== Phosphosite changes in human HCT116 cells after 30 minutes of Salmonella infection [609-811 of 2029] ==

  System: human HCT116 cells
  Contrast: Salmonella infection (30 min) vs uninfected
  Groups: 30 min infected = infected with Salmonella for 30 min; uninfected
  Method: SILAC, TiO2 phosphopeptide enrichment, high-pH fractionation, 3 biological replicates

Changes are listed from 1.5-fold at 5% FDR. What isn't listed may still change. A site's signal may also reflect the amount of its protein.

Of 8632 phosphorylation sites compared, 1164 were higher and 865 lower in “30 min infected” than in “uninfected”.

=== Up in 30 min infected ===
  RANBP2 S2804 (E3 SUMO-protein ligase RanBP2) [P49792]  2.9×, 3/3 agree
  ZZEF1 S1540 (Zinc finger ZZ-type and EF-hand domain-containing protein 1) [O43149]  2.9×, 3/3 agree
  FRYL S2272 (Protein furry homolog-like) [O94915]  2.9×, 3/3 agree
  ZZEF1 S1537 (Zinc finger ZZ-type and EF-hand domain-containing protein 1) [O43149]  2.9×, 3/3 agree
  ERBIN S932 (Erbin) [Q96RT1]  2.8×, 3/3 agree
  SCRIB S1378 (Protein scribble homolog) [Q14160]  2.8×, 3/3 agree
  EPS8L2 S240 (Epidermal growth factor receptor kinase substrate 8-like protein 2) [Q9H6S3]  2.8×, 2/2 agree
  TOP2A S1374 (DNA topoisomerase 2-alpha) [P11388]  2.8×, 3/3 agree
  NIFK S247 (MKI67 FHA domain-interacting nucleolar phosphoprotein) [Q9BYG3]  2.8×, 3/3 agree
  GIT2 S514 (ARF GTPase-activating protein GIT2) [Q14161]  2.8×, 2/2 agree
  MPZL1 S221 (Myelin protein zero-like protein 1) [O95297]  2.8×, 3/3 agree
  SLC39A6 S478 (Zinc transporter ZIP6) [Q13433]  2.8×, 3/3 agree
  LIMD1 S277 (LIM domain-containing protein 1) [Q9UGP4]  2.8×, 2/2 agree
  MYO9B S1405 (Unconventional myosin-IXb) [Q13459]  2.8×, 3/3 agree
  NAV1 S541 (Neuron navigator 1) [Q8NEY1]  2.8×, 3/3 agree
  ZC3H7A S316 (Zinc finger CCCH domain-containing protein 7A) [Q8IWR0]  2.8×, 2/2 agree
  MED13L S2083 (Mediator of RNA polymerase II transcription subunit 13-like) [Q71F56]  2.8×, 2/2 agree
  MPRIP S891 (Myosin phosphatase Rho-interacting protein) [Q6WCQ1]  2.8×, 2/2 agree
  NELFE S115 (Negative elongation factor E) [P18615]  2.8×, 3/3 agree
  MADD S1270 (MAP kinase-activating death domain protein) [Q8WXG6]  2.8×, 2/2 agree
  OSBPL11 S172 (Oxysterol-binding protein-related protein 11) [Q9BXB4]  2.8×, 2/2 agree
  UBAP2L T425 (Ubiquitin-associated protein 2-like) [Q14157]  2.8×, 2/2 agree
  SARNP S168 (SAP domain-containing ribonucleoprotein) [P82979]  2.8×, 2/2 agree
  MFF S155 and/or S157 (Mitochondrial fission factor) [Q9GZY8]  2.8×, 2/2 agree
  AHNAK S5448 (Neuroblast differentiation-associated protein AHNAK) [Q09666]  2.8×, 3/3 agree
  FRMD5 S396 (FERM domain-containing protein 5) [Q7Z6J6]  2.8×, 2/2 agree
  TJP1 S402 (Tight junction protein ZO-1) [Q07157]  2.8×, 2/2 agree
  OXSR1 S359 (Serine/threonine-protein kinase OSR1) [O95747]  2.8×, 2/2 agree
  SETX S642 (Probable helicase senataxin) [Q7Z333]  2.8×, 3/3 agree
  TACC3 S39 (Transforming acidic coiled-coil-containing protein 3) [Q9Y6A5]  2.8×, 3/3 agree
  NUP98 S1060 (Nuclear pore complex protein Nup98-Nup96) [P52948]  2.8×, 3/3 agree
  SRGAP1 S940 (SLIT-ROBO Rho GTPase-activating protein 1) [Q7Z6B7]  2.8×, 3/3 agree
  KRT8 S253 (Keratin, type II cytoskeletal 8) [P05787]  2.7×, 2/2 agree
  MEPCE S152 (7SK snRNA methylphosphate capping enzyme) [Q7L2J0]  2.7×, 3/3 agree
  DFFA S232 (DNA fragmentation factor subunit alpha) [O00273]  2.7×, 2/2 agree
  GTF2I S784 (General transcription factor II-I) [P78347]  2.7×, 2/2 agree
  TTK S281 (Dual specificity protein kinase TTK) [P33981]  2.7×, 2/2 agree
  SLCO4A1 S46 (Solute carrier organic anion transporter family member 4A1) [Q96BD0]  2.7×, 2/2 agree
  SLCO4A1 S50 (Solute carrier organic anion transporter family member 4A1) [Q96BD0]  2.7×, 2/2 agree
  GIGYF2 S19 (GRB10-interacting GYF protein 2) [Q6Y7W6]  2.7×, 3/3 agree
  CPSF4 S202 (Cleavage and polyadenylation specificity factor subunit 4) [O95639]  2.7×, 2/2 agree
  CFL1 S41 (Cofilin-1) [P23528]  2.7×, 2/2 agree
  IFITM2 S9 (Interferon-induced transmembrane protein 2) [Q01629]  2.7×, 2/2 agree
  NAV1 S1184 (Neuron navigator 1) [Q8NEY1]  2.7×, 2/2 agree
  TYRO3 S869 (Receptor protein-tyrosine kinase) [Q06418]  2.7×, 2/2 agree
  MICAL3 S1310 ([F-actin]-monooxygenase MICAL3) [Q7RTP6]  2.7×, 3/3 agree
  BAIAP2 S384 (BAR/IMD domain-containing adapter protein 2) [Q9UQB8]  2.7×, 2/2 agree
  ATAD2 S1302 (ATPase family AAA domain-containing protein 2) [Q6PL18]  2.7×, 3/3 agree
  RAB3IP S266 (Rab-3A-interacting protein) [Q96QF0]  2.7×, 3/3 agree
  TAB3 S506 (TGF-beta-activated kinase 1 and MAP3K7-binding protein 3) [Q8N5C8]  2.7×, 2/2 agree
  DBN1 S342 (Drebrin) [Q16643]  2.7×, 2/2 agree
  GATAD2B S334 (Transcriptional repressor p66-beta) [Q8WXI9]  2.7×, 2/2 agree
  GATAD2B S338 (Transcriptional repressor p66-beta) [Q8WXI9]  2.7×, 2/2 agree
  RPS15 S138 (40S ribosomal protein S15) [P62841]  2.7×, 3/3 agree
  PCIF1 T150 (mRNA (2'-O-methyladenosine-N(6)-)-methyltransferase) [Q9H4Z3]  2.7×, 2/2 agree
  HEATR1 S1492 (HEAT repeat-containing protein 1) [Q9H583]  2.7×, 2/2 agree
  DDA1 S33 (DET1- and DDB1-associated protein 1) [Q9BW61]  2.7×, 2/2 agree
  TJP1 S1570 (Tight junction protein ZO-1) [Q07157]  2.7×, 3/3 agree
  SUGT1 T265 (Protein SGT1 homolog) [Q9Y2Z0]  2.7×, 3/3 agree
  RPS6KB1 S447 (Ribosomal protein S6 kinase beta-1) [P23443]  2.6×, 3/3 agree
  TP53BP2 S556 (Apoptosis-stimulating of p53 protein 2) [Q13625]  2.6×, 3/3 agree
  DIDO1 S1456 (Death-inducer obliterator 1) [Q9BTC0]  2.6×, 3/3 agree
  PLCH1 S970 (1-phosphatidylinositol 4,5-bisphosphate phosphodiesterase eta-1) [Q4KWH8]  2.6×, 3/3 agree
  RANBP2/RGPD5 S1955 (E3 SUMO-protein ligase RanBP2) [P49792]  2.6×, 2/2 agree
  RPTOR S719 (Regulatory-associated protein of mTOR) [Q8N122]  2.6×, 2/2 agree
  PTPN21 S820 (Tyrosine-protein phosphatase non-receptor type 21) [Q16825]  2.6×, 2/2 agree
  STX12 S139 (Syntaxin-12) [Q86Y82]  2.6×, 3/3 agree
  BORCS6 S168 (BLOC-1-related complex subunit 6) [Q96GS4]  2.6×, 2/2 agree
  CARMIL2 S1362 (Capping protein, Arp2/3 and myosin-I linker protein 2) [Q6F5E8]  2.6×, 2/2 agree
  JPT1 S31 (Jupiter microtubule associated homolog 1) [Q9UK76]  2.6×, 2/2 agree
  STAT3 T714 (Signal transducer and activator of transcription 3) [P40763]  2.6×, 3/3 agree
  PTPN2 S298 (Tyrosine-protein phosphatase non-receptor type) [P17706]  2.6×, 2/2 agree
  RPS6KB1 T444 (Ribosomal protein S6 kinase beta-1) [P23443]  2.6×, 3/3 agree
  UBA5 S358 (Ubiquitin-like modifier-activating enzyme 5) [Q9GZZ9]  2.6×, 2/2 agree
  AGAP2 S808 (Arf-GAP with GTPase, ANK repeat and PH domain-containing protein 2) [Q99490]  2.6×, 3/3 agree
  SLC20A2 S316 (Sodium-dependent phosphate transporter 2) [Q08357]  2.6×, 3/3 agree
  ELK4 S180 (ETS domain-containing protein Elk-4) [P28324]  2.6×, 2/2 agree
  PANK4 S404 (Pantothenate kinase 4) [Q9NVE7]  2.6×, 2/2 agree
  IRS1 S330 (Insulin receptor substrate 1) [P35568]  2.6×, 2/2 agree
  TANC2 S1740 (Protein TANC2) [Q9HCD6]  2.6×, 2/2 agree
  NUP133 S44 (Nuclear pore complex protein Nup133) [Q8WUM0]  2.6×, 2/2 agree
  CAMKK2 S511 (Calcium/calmodulin-dependent protein kinase kinase 2) [Q96RR4]  2.6×, 3/3 agree
  ARHGAP17 S484 (Rho GTPase-activating protein 17) [Q68EM7]  2.6×, 3/3 agree
  ATG9A S761 (Autophagy-related protein 9A) [Q7Z3C6]  2.6×, 2/2 agree
  MARCKSL1 T148 (MARCKS-related protein) [P49006]  2.6×, 3/3 agree
  AHNAK S4993 (Neuroblast differentiation-associated protein AHNAK) [Q09666]  2.6×, 2/2 agree
  TBC1D5 S522 (TBC1 domain family member 5) [Q92609]  2.6×, 3/3 agree
  AHNAK S570 (Neuroblast differentiation-associated protein AHNAK) [Q09666]  2.6×, 3/3 agree
  TBC1D22A S167 (TBC1 domain family member 22A) [Q8WUA7]  2.6×, 3/3 agree
  PJA2 S323 (E3 ubiquitin-protein ligase Praja-2) [O43164]  2.6×, 3/3 agree
  AHNAK S5519 (Neuroblast differentiation-associated protein AHNAK) [Q09666]  2.6×, 2/2 agree
  GLYR1 S130 (Putative oxidoreductase GLYR1) [Q49A26]  2.6×, 3/3 agree
  CCNY S25 (Cyclin-Y) [Q8ND76]  2.5×, 3/3 agree
  DOCK7 S452 (Dedicator of cytokinesis protein 7) [Q96N67]  2.5×, 3/3 agree
  AHNAK S5099 (Neuroblast differentiation-associated protein AHNAK) [Q09666]  2.5×, 2/2 agree
  CAAP1 S89 (Caspase activity and apoptosis inhibitor 1) [Q9H8G2]  2.5×, 3/3 agree
  AHNAK S3426 (Neuroblast differentiation-associated protein AHNAK) [Q09666]  2.5×, 2/2 agree
  PANK4 T406 (Pantothenate kinase 4) [Q9NVE7]  2.5×, 2/2 agree
  FAM21C S232 (WASH complex subunit FAM21C) [J3KP36]  2.5×, 3/3 agree
  EPB41L2 S87 (Band 4.1-like protein 2) [O43491]  2.5×, 3/3 agree
  SLC19A1 S5 (Reduced folate transporter) [P41440]  2.5×, 3/3 agree
  PABIR2 S188 (PABIR family member 2) [Q7Z309]  2.5×, 3/3 agree

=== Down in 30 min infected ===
  ARHGEF26 S80 (Rho guanine nucleotide exchange factor 26) [Q96DR7]  2.2×, 2/2 agree
  SPECC1 S914 (Cytospin-B) [Q5M775]  2.2×, 3/3 agree
  TROAP S98 (Tastin) [Q12815]  2.2×, 2/2 agree
  WWC1 T527 (Protein KIBRA) [Q8IX03]  2.2×, 3/3 agree
  TOR4A S63 (Torsin-4A) [Q9NXH8]  2.2×, 3/3 agree
  CLIP2 S294 (CAP-Gly domain-containing linker protein 2) [Q9UDT6]  2.2×, 3/3 agree
  CAP1 S308 (Adenylyl cyclase-associated protein 1) [Q01518]  2.2×, 3/3 agree
  ASH1L S918 (Histone-lysine N-methyltransferase ASH1L) [Q9NR48]  2.2×, 2/2 agree
  RANBP3 S108 (Ran-binding protein 3) [Q9H6Z4]  2.2×, 2/2 agree
  MAP7D1 S399 (MAP7 domain-containing protein 1) [Q3KQU3]  2.2×, 3/3 agree
  HNRNPA3 S14 (Heterogeneous nuclear ribonucleoprotein A3) [P51991]  2.2×, 3/3 agree
  EIF4EBP1 S96 (Eukaryotic translation initiation factor 4E-binding protein 1) [Q13541]  2.2×, 2/2 agree
  MATR3 S211 (Matrin-3) [P43243]  2.2×, 2/2 agree
  UNC5B S531 (Netrin receptor UNC5B) [Q8IZJ1]  2.2×, 2/2 agree
  PKP3 T250 (Plakophilin-3) [Q9Y446]  2.2×, 3/3 agree
  CTNND1 T177 (Catenin delta-1) [O60716]  2.2×, 2/2 agree
  MAPT T498 (Microtubule-associated protein tau) [P10636]  2.2×, 2/2 agree
  CAVIN1 S171 and/or S175 (Caveolae-associated protein 1) [Q6NZI2]  2.2×, 2/2 agree
  DNMBP T617 (Dynamin-binding protein) [Q6XZF7]  2.2×, 2/2 agree
  BEGAIN S246 (Brain-enriched guanylate kinase-associated protein) [Q9BUH8]  2.2×, 2/2 agree
  CLASP1 S1091 (CLIP-associating protein 1) [Q7Z460]  2.2×, 3/3 agree
  USP36 S667 (Ubiquitin carboxyl-terminal hydrolase) [Q9P275]  2.2×, 2/2 agree
  PPP1R15B S508 and/or S510 (Protein phosphatase 1 regulatory subunit 15B) [Q5SWA1]  2.2×, 2/2 agree
  SUPT6H S1535 (Transcription elongation factor SPT6) [Q7KZ85]  2.2×, 3/3 agree
  CTTN T401 (Src substrate cortactin) [Q14247]  2.2×, 3/3 agree
  FOXO3 S7 (Forkhead box protein O3) [O43524]  2.2×, 2/2 agree
  DOCK9 S1240 (Dedicator of cytokinesis protein 9) [Q9BZ29]  2.2×, 2/2 agree
  PRPF38B S529 (Pre-mRNA-splicing factor 38B) [Q5VTL8]  2.1×, 3/3 agree
  BAIAP2L1 S414 (BAR/IMD domain-containing adapter protein 2-like 1) [Q9UHR4]  2.1×, 3/3 agree
  TMPO S424 (Lamina-associated polypeptide 2, isoform alpha) [P42166]  2.1×, 3/3 agree
  TOPBP1 S888 (DNA topoisomerase 2-binding protein 1) [Q92547]  2.1×, 3/3 agree
  MINK1 S782 (Misshapen-like kinase 1) [Q8N4C8]  2.1×, 2/2 agree
  TCOF1 S156 (Treacle protein) [Q13428]  2.1×, 3/3 agree
  NHSL3 S545 (NHS-like protein 3) [Q9P206]  2.1×, 3/3 agree
  DTL S478 (Denticleless protein homolog) [Q9NZJ0]  2.1×, 3/3 agree
  PPFIA1 S1171 (Liprin-alpha-1) [Q13136]  2.1×, 2/2 agree
  DPYSL3 T514 (Dihydropyrimidinase-related protein 3) [Q14195]  2.1×, 3/3 agree
  PTPRU T867 (Receptor-type tyrosine-protein phosphatase U) [Q92729]  2.1×, 2/2 agree
  EPB41L1 S544 (Band 4.1-like protein 1) [Q9H4G0]  2.1×, 3/3 agree
  PPP1R35 S47 (Protein phosphatase 1 regulatory subunit 35) [Q8TAP8]  2.1×, 3/3 agree
  TOP2A S1213 (DNA topoisomerase 2-alpha) [P11388]  2.1×, 3/3 agree
  DYNC1LI2 S407 (Cytoplasmic dynein 1 light intermediate chain 2) [O43237]  2.1×, 3/3 agree
  NUMA1 T2055 (Nuclear mitotic apparatus protein 1) [Q14980]  2.1×, 2/2 agree
  TNFRSF21 S541 (Tumor necrosis factor receptor superfamily member 21) [O75509]  2.1×, 3/3 agree
  DCLRE1A S590 (DNA cross-link repair 1A protein) [Q6PJP8]  2.1×, 2/2 agree
  CDC25B S323 (M-phase inducer phosphatase 2) [P30305]  2.1×, 3/3 agree
  PPIG S745 (Peptidyl-prolyl cis-trans isomerase G) [Q13427]  2.1×, 3/3 agree
  ETV3 S250 (ETS translocation variant 3) [P41162]  2.1×, 3/3 agree
  ZNF800 S334 (Zinc finger protein 800) [Q2TB10]  2.1×, 2/2 agree
  CTNND1 S230 (Catenin delta-1) [O60716]  2.1×, 3/3 agree
  PKP2 S102 (Plakophilin-2) [Q99959]  2.1×, 3/3 agree
  MACF1 S200 (Uncharacterized protein KIAA0754) [A0A0A6YYJ5]  2.1×, 2/2 agree
  MACIR S25 (Macrophage immunometabolism regulator) [Q96GV9]  2.1×, 3/3 agree
  SRRM2 T111 (Serine/arginine repetitive matrix protein 2) [Q9UQ35]  2.1×, 2/2 agree
  NIFK T223 (MKI67 FHA domain-interacting nucleolar phosphoprotein) [Q9BYG3]  2.1×, 3/3 agree
  CDC23 T582 (Cell division cycle protein 23 homolog) [Q9UJX2]  2.1×, 2/2 agree
  TK1 S13 (Thymidine kinase) [P04183]  2.1×, 2/2 agree
  TPX2 S486 (Targeting protein for Xklp2) [Q9ULW0]  2.1×, 2/2 agree
  BCL9L S991 (B-cell CLL/lymphoma 9-like protein) [Q86UU0]  2.1×, 3/3 agree
  PDS5B S1182 (Sister chromatid cohesion protein PDS5 homolog B) [Q9NTI5]  2.1×, 3/3 agree
  NFE2L2 S433 (Nuclear factor erythroid 2-related factor 2) [Q16236]  2.1×, 2/2 agree
  SNTB1 S87 (Beta-1-syntrophin) [Q13884]  2.1×, 2/2 agree
  SEPTIN9 T142 (Septin-9) [Q9UHD8]  2.1×, 3/3 agree
  PPFIA1 S1172 (Liprin-alpha-1) [Q13136]  2.1×, 2/2 agree
  LSR S464 (Lipolysis-stimulated lipoprotein receptor) [Q86X29]  2.1×, 2/2 agree
  SRRM2 S440 (Serine/arginine repetitive matrix protein 2) [Q9UQ35]  2.1×, 3/3 agree
  CDC25B S353 (M-phase inducer phosphatase 2) [P30305]  2.1×, 3/3 agree
  TRIP12 S997 (E3 ubiquitin-protein ligase TRIP12) [Q14669]  2.1×, 3/3 agree
  SCAF1 Y494 (Splicing factor, arginine/serine-rich 19) [Q9H7N4]  2.1×, 2/2 agree
  PCM1 S431 (Pericentriolar material 1 protein) [Q15154]  2.1×, 2/2 agree
  RBMX S102 (RNA-binding motif protein, X chromosome) [P38159]  2.1×, 3/3 agree
  TNS1 S1418 (Tensin-1) [Q9HBL0]  2.1×, 2/2 agree
  ELAVL1 S202 (ELAV-like protein 1) [Q15717]  2.1×, 3/3 agree
  USP24 S1141 (Ubiquitin carboxyl-terminal hydrolase 24) [Q9UPU5]  2.1×, 3/3 agree
  ERRFI1 T131 (ERBB receptor feedback inhibitor 1) [Q9UJM3]  2.1×, 3/3 agree
  ERRFI1 T127 (ERBB receptor feedback inhibitor 1) [Q9UJM3]  2.1×, 3/3 agree
  USP36 S682 (Ubiquitin carboxyl-terminal hydrolase) [Q9P275]  2.1×, 2/2 agree
  TC2N S168 (Tandem C2 domains nuclear protein) [Q8N9U0]  2.1×, 2/2 agree
  MAPK8IP3 S585 (C-Jun-amino-terminal kinase-interacting protein 3) [Q9UPT6]  2.1×, 2/2 agree
  KIAA1211 T964 (Capping protein inhibiting regulator of actin dynamics) [F5H1N7]  2.1×, 3/3 agree
  CLASP1 S1088 (CLIP-associating protein 1) [Q7Z460]  2.1×, 3/3 agree
  EHBP1 S432 (EH domain-binding protein 1) [Q8NDI1]  2.1×, 3/3 agree
  PRC1 T481 (Protein regulator of cytokinesis 1) [O43663]  2.1×, 2/2 agree
  ERBB2 T1166 (Receptor protein-tyrosine kinase) [P04626]  2.1×, 2/2 agree
  NOP2 S786 (28S rRNA (cytosine(4447)-C(5))-methyltransferase) [P46087]  2.1×, 3/3 agree
  MAP3K21 S528 (Mitogen-activated protein kinase kinase kinase 21) [Q5TCX8]  2.1×, 3/3 agree
  SOWAHC S213 (Ankyrin repeat domain-containing protein SOWAHC) [Q53LP3]  2.1×, 2/2 agree
  BRSK2 S393 (Serine/threonine-protein kinase BRSK2) [Q8IWQ3]  2.1×, 3/3 agree
  NSD2 T115 (Histone-lysine N-methyltransferase NSD2) [O96028]  2.1×, 3/3 agree
  PLK1 T210 (Serine/threonine-protein kinase PLK1) [P53350]  2×, 2/2 agree
  DCP1A T531 (mRNA-decapping enzyme 1A) [Q9NPI6]  2×, 2/2 agree
  MAPT S673 (Microtubule-associated protein tau) [P10636]  2×, 2/2 agree
  PTPN2 S304 (Tyrosine-protein phosphatase non-receptor type) [P17706]  2×, 3/3 agree
  HMGA1 S44 (High mobility group protein HMG-I/HMG-Y) [P17096]  2×, 3/3 agree
  RACGAP1 S214 (Rac GTPase-activating protein 1) [Q9H0H5]  2×, 3/3 agree
  TSSC4 S143 (U5 small nuclear ribonucleoprotein TSSC4) [Q9Y5U2]  2×, 2/2 agree
  TULP4 S1374 (Tubby-related protein 4) [Q9NRJ4]  2×, 3/3 agree
  MINK1 S777 (Misshapen-like kinase 1) [Q8N4C8]  2×, 2/2 agree
  RER1 S95 (Protein RER1) [O15258]  2×, 2/2 agree
  TRAFD1 S480 (TRAF-type zinc finger domain-containing protein 1) [O14545]  2×, 3/3 agree
  PLK1 T214 (Serine/threonine-protein kinase PLK1) [P53350]  2×, 3/3 agree